# nrdE Ribonucleoside-diphosphate reductase subunit alpha in Bacillus subtilis [P50620]

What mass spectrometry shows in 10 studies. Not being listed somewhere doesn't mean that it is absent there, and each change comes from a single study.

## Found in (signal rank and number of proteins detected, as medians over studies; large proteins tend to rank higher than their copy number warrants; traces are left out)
pellicle biofilm; rank 270 of 2500 (1 study)
cultured cells; rank 320 of 1700 (8 studies, middle half 230 to 580)
spores and germinating cells; rank 990 of 1500 (1 study)

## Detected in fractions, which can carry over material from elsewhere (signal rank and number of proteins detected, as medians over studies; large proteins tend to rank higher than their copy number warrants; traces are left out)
cultured cells, soluble fraction; rank 240 of 1700 (1 study)

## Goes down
Bacillus subtilis PY79 wild-type cells; 3% ethanol (60 min) vs untreated: 1.6x (n=3)
Bacillus subtilis PY79 cells with clean deletion of rsbRA-rsbS and all other stressosome components; 3% ethanol (60 min) vs untreated, in stressosome deletion strain: 2.1x (n=3)
Bacillus subtilis PY79 cells with stop codons in rsbRA and rsbS and deletion of other stressosome components; 3% ethanol (60 min) vs untreated, in rsbRA/rsbS stop-codon strain: 2.1x (n=3)
Bacillus subtilis cultures grown in LB medium at 37 °C; 60 min at 54 °C vs before heat shock, wild type: 1.8x (n=3)
Bacillus subtilis cultures grown in LB medium at 37 °C; 60 min at 54 °C vs before heat shock, ymcA deletion: 1.7x (n=3)
Bacillus subtilis 168 cells grown in LB; transition phase vs late exponential phase, wild type: 1.8x (n=4)
Bacillus subtilis 168 cells grown in LB; transition phase vs late exponential phase, ymcA deletion: 1.8x (n=4)
Bacillus subtilis 168 cells grown in LB; transition phase vs late exponential phase, (p)ppGpp0 mutant: 1.6x (n=4)
pellicle biofilm of Bacillus subtilis NCIB 3610; 20 h vs 8 h of biofilm growth: 1.7x (n=3)
pellicle biofilm of Bacillus subtilis NCIB 3610; 32 h vs 8 h of biofilm growth: 2.2x (n=3)